# Proteins of the larval peritrophic matrix of the Australian sheep blowfly Lucilia cuprina reared on sheep (rows 1–282 of 564)

The peritrophic matrix is a sheath of chitin and proteins that lines the insect midgut. It separates the food from the gut epithelium and acts as a barrier to microbes and abrasion. Larvae of Lucilia cuprina cause flystrike by feeding on the skin and tissues of living sheep. Here the matrix was dissected from larvae that had fed on sheep, and its proteins were digested and identified by tandem mass spectrometry.

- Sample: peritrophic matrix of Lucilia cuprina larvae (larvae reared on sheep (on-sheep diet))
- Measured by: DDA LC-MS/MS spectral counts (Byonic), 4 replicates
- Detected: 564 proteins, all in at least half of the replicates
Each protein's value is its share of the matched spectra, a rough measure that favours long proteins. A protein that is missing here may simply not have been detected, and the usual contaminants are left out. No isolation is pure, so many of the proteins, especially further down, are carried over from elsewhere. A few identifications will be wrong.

gene or accession	name	organism	share (%)	seen in
KAI8119645.1	hypothetical protein CVS40_8898	Lucilia cuprina	12	4/4
KAI8123553.1	Anti-sigma-I factor RsgI2	Lucilia cuprina	4.7	4/4
KAI8123438.1	Peritrophin-44	Lucilia cuprina	4.2	4/4
KAI8119648.1	hypothetical protein CVS40_8896	Lucilia cuprina	4	4/4
KAI8121549.1	Lysosomal alpha-mannosidase	Lucilia cuprina	3.9	4/4
KAI8119712.1	hypothetical protein CVS40_8902	Lucilia cuprina	3.7	4/4
KAI8128943.1	Membrane-bound alkaline phosphatase	Lucilia cuprina	2.7	4/4
KAI8130022.1	Peritrophin-55	Lucilia cuprina	2.4	4/4
KAI8120822.1	mitochondrial, ATP synthase subunit beta	Lucilia cuprina	2.3	4/4
KAI8115448.1	hypothetical protein CVS40_12439, partial	Lucilia cuprina	2.2	4/4
KAI8130105.1	Membrane alanyl aminopeptidase	Lucilia cuprina	1.9	4/4
KAI8124576.1	hypothetical protein CVS40_4955	Lucilia cuprina	1.7	4/4
KAI8118078.1	mitochondrial, ATP synthase subunit alpha	Lucilia cuprina	1.2	4/4
KAI8120045.1	Cathepsin L	Lucilia cuprina	1.1	4/4
KAI8130615.1	hypothetical protein CVS40_0727	Lucilia cuprina	0.86	4/4
KAI8125931.1	Voltage-dependent anion-selective channel	Lucilia cuprina	0.8	4/4
KAI8116104.1	mitochondrial, 60 kDa heat shock protein	Lucilia cuprina	0.8	4/4
KAI8120668.1	Basement membrane-specific heparan sulfate proteoglycan core protein	Lucilia cuprina	0.77	4/4
KAI8122533.1	hypothetical protein CVS40_6721	Lucilia cuprina	0.76	4/4
KAI8126471.1	MAGE-like protein 2	Lucilia cuprina	0.75	4/4
KAI8130387.1	Peritrophin-55	Lucilia cuprina	0.73	4/4
KAI8118888.1	Vitellogenin-1	Lucilia cuprina	0.69	4/4
KAI8115455.1	hypothetical protein CVS40_12437	Lucilia cuprina	0.62	4/4
KAI8119718.1	hypothetical protein CVS40_8904	Lucilia cuprina	0.61	4/4
KAI8115230.1	mitochondrial, Glutamate dehydrogenase	Lucilia cuprina	0.58	4/4
KAI8126459.1	hypothetical protein CVS40_3737	Lucilia cuprina	0.57	4/4
KAI8130181.1	V-type proton ATPase subunit B	Lucilia cuprina	0.56	4/4
mdh	Malate dehydrogenase	Proteus mirabilis	0.56	2/4
KAI8118957.1	V-type proton ATPase catalytic subunit A isoform 2	Lucilia cuprina	0.55	4/4
KAI8119641.1	Pupal cuticle protein Edg-84A	Lucilia cuprina	0.52	4/4
KAI8116988.1	Neurobeachin-like protein 1	Lucilia cuprina	0.52	4/4
KAI8126880.1	Peritrophin-44	Lucilia cuprina	0.51	4/4
KAI8127866.1	Glyceraldehyde-3-phosphate dehydrogenase 2	Lucilia cuprina	0.51	4/4
KAI8119156.1	hypothetical protein CVS40_9450	Lucilia cuprina	0.5	4/4
KAI8130106.1	Aminopeptidase N	Lucilia cuprina	0.47	4/4
KAI8123640.1	Venom serine protease	Lucilia cuprina	0.47	4/4
KAI8122808.1	Heat shock 70 kDa protein cognate 3	Lucilia cuprina	0.47	4/4
KAI8115447.1	hypothetical protein CVS40_12438	Lucilia cuprina	0.47	4/4
KAI8119719.1	hypothetical protein CVS40_8905	Lucilia cuprina	0.43	4/4
KAI8127269.1	Elongation factor 1-alpha 1	Lucilia cuprina	0.42	4/4
KAI8125835.1	Collagen alpha-1(IV) chain, partial	Lucilia cuprina	0.42	4/4
KAI8119006.1	hypothetical protein CVS40_9486	Lucilia cuprina	0.41	4/4
KAI8124174.1	hypothetical protein CVS40_5437	Lucilia cuprina	0.41	4/4
groEL	Chaperonin GroEL	Histophilus somni	0.4	2/4
Act5C	Actin-5C	Drosophila melanogaster	0.38	2/4
KAI8119159.1	hypothetical protein CVS40_9455	Lucilia cuprina	0.37	4/4
KAI8115211.1	mitochondrial, Trifunctional enzyme subunit alpha	Lucilia cuprina	0.37	4/4
rpsA	Small ribosomal subunit protein bS1	Dickeya dadantii	0.35	2/4
KAI8129526.1	mitochondrial, Malate dehydrogenase	Lucilia cuprina	0.35	4/4
KAI8126873.1	Peritrophin-48	Lucilia cuprina	0.34	4/4
KAI8115332.1	Visual system homeobox 2	Lucilia cuprina	0.34	4/4
fusA	Elongation factor G	Proteus mirabilis	0.34	2/4
KAI8120558.1	mitochondrial, Probable methylmalonate-semialdehyde dehydrogenase, acylating	Lucilia cuprina	0.31	4/4
KAI8116851.1	Apolipophorin	Lucilia cuprina	0.31	4/4
KAI8115733.1	IgA FC receptor	Lucilia cuprina	0.3	4/4
KAI8119884.1	Protein disulfide-isomerase	Lucilia cuprina	0.3	4/4
groEL	Chaperonin GroEL	Proteus mirabilis	0.3	2/4
KAI8125689.1	Collagen alpha-1(IV) chain	Lucilia cuprina	0.3	4/4
KAI8126389.1	mitochondrial, Cytochrome b-c1 complex subunit 2	Lucilia cuprina	0.29	4/4
KAI8127485.1	hypothetical protein CVS40_2686	Lucilia cuprina	0.29	4/4
KAI8118882.1	Vitellogenin-1	Lucilia cuprina	0.28	4/4
KAI8120035.1	mitochondrial, Electron transfer flavoprotein subunit alpha	Lucilia cuprina	0.27	4/4
tuf1	Elongation factor Tu 1	Yersinia pseudotuberculosis	0.27	2/4
sucD	Succinate--CoA ligase [ADP-forming] subunit alpha	Escherichia coli	0.26	2/4
KAI8127829.1	Chymotrypsin-1	Lucilia cuprina	0.26	4/4
atpD	ATP synthase subunit beta	Proteus mirabilis	0.24	2/4
KAI8126872.1	Peritrophin-48	Lucilia cuprina	0.24	4/4
KAI8129993.1	mitochondrial, Alpha-aminoadipic semialdehyde synthase	Lucilia cuprina	0.23	4/4
KAI8128944.1	Membrane-bound alkaline phosphatase	Lucilia cuprina	0.23	4/4
eno	Enolase	Proteus mirabilis	0.23	2/4
KAI8119762.1	Mitochondrial-processing peptidase subunit beta	Lucilia cuprina	0.23	4/4
KAI8116992.1	mitochondrial, Sulfide:quinone oxidoreductase	Lucilia cuprina	0.22	4/4
rpoA	DNA-directed RNA polymerase subunit alpha	Citrobacter koseri	0.21	2/4
KAI8118799.1	ATP carrier protein, ADP	Lucilia cuprina	0.21	4/4
KAI8125433.1	hypothetical protein CVS40_4548	Lucilia cuprina	0.2	4/4
dnaK	Chaperone protein DnaK	Proteus mirabilis	0.2	2/4
rpsD	Small ribosomal subunit protein uS4	Proteus mirabilis	0.2	2/4
KAI8115491.1	Myosin-IB	Lucilia cuprina	0.2	4/4
KAI8116422.1	l(2)37Cc-like	Lucilia cuprina	0.2	4/4
KAI8115699.1	hypothetical protein CVS40_12318	Lucilia cuprina	0.2	4/4
KAI8126235.1	Arginine kinase	Lucilia cuprina	0.19	4/4
rplE	Large ribosomal subunit protein uL5	Buchnera aphidicola	0.19	2/4
KAI8117310.1	Catalase	Lucilia cuprina	0.19	4/4
rplL	Large ribosomal subunit protein bL12	Proteus mirabilis	0.18	2/4
rplC	Large ribosomal subunit protein uL3	Enterobacter sp.	0.18	2/4
KAI8117921.1	Enolase	Lucilia cuprina	0.18	4/4
KAI8118997.1	Serine protease inhibitor 42Dd	Lucilia cuprina	0.17	3/4
KAI8115422.1	mitochondrial, Fumarate hydratase	Lucilia cuprina	0.17	4/4
rpsS	Small ribosomal subunit protein uS19	Citrobacter koseri	0.17	2/4
rplK	50S ribosomal protein L11	Streptococcus vestibularis	0.17	2/4
KAI8123906.1	Tubulin beta-1 chain	Lucilia cuprina	0.17	3/4
KAI8117761.1	mitochondrial, Probable citrate synthase	Lucilia cuprina	0.17	4/4
KAI8115076.1	Serine proteases 1/2, partial	Lucilia cuprina	0.17	4/4
KAI8126550.1	mitochondrial, ATP synthase subunit gamma	Lucilia cuprina	0.16	4/4
KAI8128941.1	hypothetical protein CVS40_1977	Lucilia cuprina	0.16	3/4
KAI8127385.1	Heat shock 70 kDa protein cognate 5	Lucilia cuprina	0.16	4/4
sucC	Succinate--CoA ligase [ADP-forming] subunit beta	Proteus mirabilis	0.16	2/4
KAI8123736.1	Maltase A3	Lucilia cuprina	0.16	4/4
KAI8119635.1	Larval cuticle protein A2B	Lucilia cuprina	0.16	3/4
pgk	Phosphoglycerate kinase	Proteus mirabilis	0.16	2/4
lpdA	Dihydrolipoyl dehydrogenase	Escherichia coli	0.16	2/4
Reverse	KAI8123252.1 Cubilin like protein	Lucilia cuprina	0.16	4/4
KAI8123741.1	Natterin-1	Lucilia cuprina	0.16	4/4
KAI8120868.1	hypothetical protein CVS40_7994	Lucilia cuprina	0.15	3/4
KAI8122204.1	mitochondrial, Short/branched chain specific acyl-CoA dehydrogenase	Lucilia cuprina	0.15	4/4
icd	Isocitrate dehydrogenase [NADP]	Escherichia coli	0.15	2/4
KAI8129999.1	mitochondrial, ATP synthase lipid-binding protein	Lucilia cuprina	0.15	4/4
KAI8116985.1	Cuticle protein	Lucilia cuprina	0.15	4/4
KAI8129335.1	Heat shock 70 kDa protein cognate 4	Lucilia cuprina	0.14	4/4
rplD	Large ribosomal subunit protein uL4	Erwinia tasmaniensis	0.14	2/4
tuf1	Elongation factor Tu	Enterobacter sp.	0.14	2/4
KAI8123656.1	Protein 5NUC	Lucilia cuprina	0.14	4/4
KAI8124528.1	Nucleoside diphosphate kinase	Lucilia cuprina	0.14	4/4
rpsC	Small ribosomal subunit protein uS3	Photorhabdus laumondii	0.13	2/4
rplB	Large ribosomal subunit protein uL2	Photorhabdus laumondii	0.13	2/4
KAI8128823.1	putative salivary secreted peptide	Lucilia cuprina	0.13	4/4
KAI8126607.1	mitochondrial, ATP synthase subunit delta	Lucilia cuprina	0.13	4/4
KAI8118884.1	Vitellogenin-1	Lucilia cuprina	0.13	4/4
KAI8127162.1	Prohibitin-2	Lucilia cuprina	0.13	4/4
rpsK	Small ribosomal subunit protein uS11	Escherichia coli	0.13	2/4
KAI8124226.1	hypothetical protein CVS40_5230	Lucilia cuprina	0.13	4/4
KAI8114857.1	Tubulin alpha-3 chain	Lucilia cuprina	0.13	3/4
KAI8130962.1	hypothetical protein CVS40_0123	Lucilia cuprina	0.12	4/4
KAI8129380.1	mitochondrial, ATP synthase subunit O	Lucilia cuprina	0.12	4/4
KAI8114904.1	Glutamine-rich protein 2	Lucilia cuprina	0.12	4/4
A0A0U3P5E2			0.12	3/4
fumC	Fumarate hydratase class II	Photorhabdus laumondii	0.12	2/4
rplX	Large ribosomal subunit protein uL24	Cronobacter sakazakii	0.12	2/4
gpmA	2,3-bisphosphoglycerate-dependent phosphoglycerate mutase	Proteus mirabilis	0.12	2/4
KAI8123971.1	mitochondrial, Aldehyde dehydrogenase, partial	Lucilia cuprina	0.12	3/4
KAI8115119.1	Elongation factor 2	Lucilia cuprina	0.12	4/4
KAI8123435.1	mitochondrial, ATP synthase subunit b	Lucilia cuprina	0.12	3/4
KAI8121429.1	mitochondrial, Glutaryl-CoA dehydrogenase	Lucilia cuprina	0.11	4/4
KAI8130274.1	Myosin light chain alkali	Lucilia cuprina	0.11	3/4
fbaA	Fructose-bisphosphate aldolase class 2	Escherichia coli	0.11	2/4
KAI8127209.1	Actin-57B	Lucilia cuprina	0.11	3/4
groEL	Chaperonin GroEL	Actinobacillus succinogenes	0.11	2/4
clpB	Chaperone protein ClpB	Photorhabdus laumondii	0.11	2/4
rpoB	DNA-directed RNA polymerase subunit beta	Proteus mirabilis	0.11	2/4
KAI8124057.1	mitochondrial, Acetyl-CoA acetyltransferase B	Lucilia cuprina	0.11	4/4
KAI8117339.1	putative aldehyde dehydrogenase family 7 member A1 like protein	Lucilia cuprina	0.11	4/4
KAI8128210.1	3-hydroxyacyl-CoA dehydrogenase type-2	Lucilia cuprina	0.11	4/4
KAI8116585.1	mitochondrial, Dihydrolipoyl dehydrogenase	Lucilia cuprina	0.11	4/4
KAI8119085.1	Protein disulfide-isomerase A3	Lucilia cuprina	0.1	4/4
KAI8123841.1	Maltase A2	Lucilia cuprina	0.1	4/4
KAI8123887.1	mitochondrial, Succinate dehydrogenase [ubiquinone] flavoprotein subunit	Lucilia cuprina	0.1	4/4
KAI8124345.1	mitochondrial, NADH-ubiquinone oxidoreductase 75 kDa subunit, partial	Lucilia cuprina	0.1	2/4
KAI8116029.1	Calreticulin	Lucilia cuprina	0.1	4/4
KAI8121845.1	muscle, Fatty acid-binding protein	Lucilia cuprina	0.1	4/4
KAI8115908.1	Aspartate aminotransferase, partial	Lucilia cuprina	0.1	4/4
arnA	Bifunctional polymyxin resistance protein ArnA	Proteus mirabilis	0.1	2/4
prs	Ribose-phosphate pyrophosphokinase	Photorhabdus laumondii	0.1	2/4
KAI8123518.1	hypothetical protein CVS40_5911	Lucilia cuprina	0.1	4/4
KAI8118042.1	mitochondrial, Probable aconitate hydratase	Lucilia cuprina	0.1	4/4
KAI8123639.1	mitochondrial, Trifunctional enzyme subunit beta	Lucilia cuprina	0.097	4/4
KAI8115698.1	hypothetical protein CVS40_12319	Lucilia cuprina	0.096	4/4
KAI8127011.1	mitochondrial, Persulfide dioxygenase ETHE1	Lucilia cuprina	0.096	4/4
KAI8120896.1	Zonadhesin	Lucilia cuprina	0.092	3/4
hns	DNA-binding protein H-NS	Proteus vulgaris	0.092	2/4
rpsH	Small ribosomal subunit protein uS8	Proteus mirabilis	0.092	2/4
rpsB	Small ribosomal subunit protein uS2	Yersinia pseudotuberculosis	0.092	2/4
rplQ	Large ribosomal subunit protein bL17	Pasteurella multocida	0.092	2/4
rpsF	Small ribosomal subunit protein bS6	Enterobacter sp.	0.092	2/4
tig	Trigger factor	Proteus mirabilis	0.092	2/4
KAI8121203.1	Moesin/ezrin/radixin like protein 1	Lucilia cuprina	0.09	4/4
KAI8124261.1	Peroxisomal multifunctional enzyme type 2	Lucilia cuprina	0.088	4/4
KAI8126450.1	short form, Paramyosin	Lucilia cuprina	0.088	3/4
KAI8126340.1	Isocitrate dehydrogenase	Lucilia cuprina	0.088	3/4
KAI8119630.1	Ferritin subunit	Lucilia cuprina	0.087	4/4
KAI8124981.1	hypothetical protein CVS40_4699	Lucilia cuprina	0.085	4/4
ndk	Nucleoside diphosphate kinase	Proteus mirabilis	0.084	2/4
rplF	Large ribosomal subunit protein uL6	Proteus mirabilis	0.084	2/4
atpA	ATP synthase subunit alpha	Photorhabdus laumondii	0.084	2/4
K1H6_HUMAN	contaminant protein)		0.084	4/4
rplP	Large ribosomal subunit protein uL16	Edwardsiella ictaluri	0.084	2/4
KAI8127830.1	Serine protease SP24D	Lucilia cuprina	0.084	4/4
KAI8129297.1	V-type proton ATPase subunit E	Lucilia cuprina	0.084	4/4
KAI8124185.1	hypothetical protein CVS40_5414	Lucilia cuprina	0.084	3/4
KAI8119214.1	mitochondrial, NADH dehydrogenase [ubiquinone] flavoprotein 1	Lucilia cuprina	0.084	4/4
KAI8121416.1	Heat shock protein 27	Lucilia cuprina	0.083	3/4
KAI8115294.1	mitochondrial, Glutamate dehydrogenase	Lucilia cuprina	0.082	4/4
KAI8125663.1	mitochondrial, Cytochrome b-c1 complex subunit Rieske	Lucilia cuprina	0.077	4/4
KAI8121401.1	mitochondrial, Succinyl-CoA:3-ketoacid-coenzyme A transferase	Lucilia cuprina	0.077	3/4
dppA	Dipeptide-binding protein	Escherichia coli	0.076	2/4
purA2	Adenylosuccinate synthetase 2	Photorhabdus laumondii	0.076	2/4
rho	Transcription termination factor Rho	Escherichia coli	0.076	2/4
efp	Elongation factor P	Citrobacter koseri	0.075	2/4
KAI8121590.1	hypothetical protein CVS40_7478	Lucilia cuprina	0.075	2/4
rplM	Large ribosomal subunit protein uL13	Erwinia tasmaniensis	0.075	2/4
KAI8119555.1	Membrane-bound alkaline phosphatase	Lucilia cuprina	0.075	3/4
KAI8121509.1	hypothetical protein CVS40_7469	Lucilia cuprina	0.075	3/4
KAI8121488.1	hypothetical protein CVS40_7470	Lucilia cuprina	0.074	4/4
KAI8122689.1	Peptidyl-prolyl cis-trans isomerase	Lucilia cuprina	0.074	4/4
KAI8116393.1	mitochondrial, Lipoamide acyltransferase	Lucilia cuprina	0.074	4/4
KAI8116460.1	hypothetical protein CVS40_11473	Lucilia cuprina	0.073	4/4
KAI8126050.1	Chorion protein S16	Lucilia cuprina	0.072	4/4
Reverse			0.072	4/4
KAI8118144.1	40S ribosomal protein S24	Lucilia cuprina	0.068	4/4
KAI8127260.1	Translocon-associated protein subunit delta	Lucilia cuprina	0.068	3/4
rplD	Large ribosomal subunit protein uL4	Proteus mirabilis	0.067	2/4
sucC	Succinate--CoA ligase [ADP-forming] subunit beta	Photorhabdus laumondii	0.067	2/4
rpsI	Small ribosomal subunit protein uS9	Photorhabdus laumondii	0.067	2/4
KAI8127728.1	Peroxiredoxin 1	Lucilia cuprina	0.067	4/4
KAI8128785.1	Membrane-bound alkaline phosphatase	Lucilia cuprina	0.067	4/4
pykA	Pyruvate kinase II	Escherichia coli	0.067	2/4
rpsM	Small ribosomal subunit protein uS13	Pectobacterium atrosepticum	0.067	2/4
dnaK1	Chaperone protein DnaK 1	Photobacterium profundum	0.067	2/4
tpiA	Triosephosphate isomerase	Yersinia enterocolitica	0.067	2/4
groES	Co-chaperonin GroES	Photorhabdus laumondii	0.067	2/4
rplI	Large ribosomal subunit protein bL9	Proteus mirabilis	0.067	2/4
KAI8120013.1	mitochondrial, Enoyl-CoA hydratase	Lucilia cuprina	0.067	3/4
KAI8122222.1	mitochondrial, 4-aminobutyrate aminotransferase	Lucilia cuprina	0.066	4/4
KAI8127633.1	Myosin-2 essential light chain	Lucilia cuprina	0.066	4/4
KAI8123076.1	Pyruvate kinase	Lucilia cuprina	0.066	3/4
KAI8130599.1	RutC family protein	Lucilia cuprina	0.065	4/4
KAI8123828.1	mitochondrial, Elongation factor Tu	Lucilia cuprina	0.065	4/4
KAI8125912.1	hypothetical protein CVS40_3960	Lucilia cuprina	0.063	4/4
KAI8124590.1	PHD and RING finger domain-containing protein 1	Lucilia cuprina	0.063	4/4
K1H5_HUMAN	contaminant protein)		0.062	4/4
KAI8123389.1	Apolipoprotein D	Lucilia cuprina	0.062	3/4
KAI8118199.1	hypothetical protein CVS40_10085	Lucilia cuprina	0.062	2/4
KAI8119158.1	Protein TsetseEP	Lucilia cuprina	0.062	4/4
KAI8116405.1	Histone H2B.3	Lucilia cuprina	0.061	2/4
KAI8119631.1	Ferritin heavy chain	Lucilia cuprina	0.06	3/4
KAI8118110.1	mitochondrial, Probable 3-hydroxyisobutyrate dehydrogenase	Lucilia cuprina	0.06	4/4
KAI8123524.1	Heat shock protein 83	Lucilia cuprina	0.06	3/4
KAI8123421.1	Major royal jelly protein 1	Lucilia cuprina	0.06	3/4
tig	Trigger factor	Pectobacterium atrosepticum	0.059	2/4
asnS	Asparagine--tRNA ligase	Aeromonas hydrophila	0.059	2/4
pykF	Pyruvate kinase I	Escherichia coli	0.059	2/4
rpsE	Small ribosomal subunit protein uS5	Photorhabdus laumondii	0.059	2/4
rplA	Large ribosomal subunit protein uL1	Proteus mirabilis	0.059	2/4
ompA	Outer membrane protein A	Serratia marcescens	0.059	2/4
rplS	Large ribosomal subunit protein bL19	Citrobacter koseri	0.059	2/4
KAI8127851.1	mitochondrial, NADH dehydrogenase [ubiquinone] iron-sulfur protein 7	Lucilia cuprina	0.059	4/4
fusA	Elongation factor G	Photorhabdus laumondii	0.059	2/4
fusA	Elongation factor G	Edwardsiella ictaluri	0.059	2/4
ihfA	Integration host factor subunit alpha	Proteus mirabilis	0.059	2/4
acpP	Acyl carrier protein	Proteus mirabilis	0.059	2/4
recA	Protein RecA	Serratia marcescens	0.059	2/4
rpsG	Small ribosomal subunit protein uS7	Proteus mirabilis	0.059	2/4
KAI8119651.1	hypothetical protein CVS40_8897	Lucilia cuprina	0.059	2/4
KAI8125610.1	hypothetical protein CVS40_4396	Lucilia cuprina	0.058	4/4
KAI8124505.1	hypothetical protein CVS40_5153	Lucilia cuprina	0.058	4/4
KAI8116782.1	hypothetical protein CVS40_11223	Lucilia cuprina	0.058	4/4
KAI8119755.1	Endoplasmin	Lucilia cuprina	0.056	3/4
A0A1E8YZT3			0.056	3/4
KAI8123969.1	Trypsin alpha-4	Lucilia cuprina	0.056	4/4
KAI8119811.1	Triosephosphate isomerase	Lucilia cuprina	0.056	3/4
KAI8118694.1	mitochondrial, Succinate--CoA ligase	Lucilia cuprina	0.056	4/4
rplA	Large ribosomal subunit protein uL1	Pectobacterium carotovorum	0.05	2/4
minD	Septum site-determining protein MinD	Escherichia coli	0.05	2/4
nusG	Transcription termination/antitermination protein NusG	Streptococcus vestibularis	0.05	2/4
gpmA	2,3-bisphosphoglycerate-dependent phosphoglycerate mutase	Photorhabdus laumondii	0.05	2/4
rplO	Large ribosomal subunit protein uL15	Proteus mirabilis	0.05	2/4
rplE	Large ribosomal subunit protein uL5	Enterobacter sp.	0.05	2/4
adk	Adenylate kinase	Citrobacter koseri	0.05	2/4
rpsJ	Small ribosomal subunit protein uS10	Actinobacillus pleuropneumoniae	0.05	2/4
tsf	Elongation factor Ts	Photorhabdus laumondii	0.05	2/4
sdhA	Succinate dehydrogenase flavoprotein subunit	Escherichia coli	0.05	2/4
rplN	Large ribosomal subunit protein uL14	Escherichia coli	0.05	2/4
KAI8126611.1	Nose resistant to fluoxetine protein 6	Lucilia cuprina	0.05	4/4
K1HB_HUMAN	contaminant protein)		0.05	4/4
KAI8118889.1	Vitellogenin-1	Lucilia cuprina	0.05	2/4
deoD	Purine nucleoside phosphorylase DeoD-type	Proteus mirabilis	0.05	2/4
aspS	Aspartate--tRNA ligase	Sodalis glossinidius	0.05	2/4
groEL1	Chaperonin GroEL 1	Escherichia coli	0.05	2/4
rpsL	Small ribosomal subunit protein uS12	Actinobacillus pleuropneumoniae	0.05	2/4
KAI8121953.1	mitochondrial, Ornithine aminotransferase	Lucilia cuprina	0.05	3/4
KAI8128265.1	Transferrin	Lucilia cuprina	0.049	3/4
KAI8122650.1	Apyrase	Lucilia cuprina	0.048	4/4
KAI8125645.1	Vanin-like protein 1	Lucilia cuprina	0.048	4/4
KAI8123613.1	mitochondrial, Complement component 1 Q subcomponent-binding protein	Lucilia cuprina	0.048	4/4
KAI8119640.1	Pupal cuticle protein Edg-84A	Lucilia cuprina	0.048	3/4
KAI8130576.1	V-type proton ATPase 116 kDa subunit a isoform 1	Lucilia cuprina	0.048	3/4
KAI8119184.1	hypothetical protein CVS40_9376	Lucilia cuprina	0.048	4/4
KAI8118239.1	mitochondrial, NADH dehydrogenase [ubiquinone] iron-sulfur protein 3	Lucilia cuprina	0.048	4/4
KAI8121092.1	hypothetical protein CVS40_7797	Lucilia cuprina	0.047	3/4
KAI8128897.1	mitochondrial, putative ATP synthase subunit f	Lucilia cuprina	0.046	4/4
KAI8124774.1	Protein disulfide-isomerase A6 like protein	Lucilia cuprina	0.046	4/4
KAI8129529.1	14-3-3 protein epsilon	Lucilia cuprina	0.046	3/4
KAI8121733.1	Fructose-bisphosphate aldolase	Lucilia cuprina	0.046	4/4

Several chitin-binding peritrophins rank high, together with digestive enzymes such as membrane alanyl aminopeptidase, aminopeptidase N, membrane-bound alkaline phosphatase and cathepsin L. Mitochondrial and other cytoplasmic proteins, including ATP synthase subunits and the 60 kDa heat shock protein, suggest that the preparation carries some material from midgut cells. Bacterial proteins such as GroEL and ribosomal proteins are probably from microbes in the larval gut.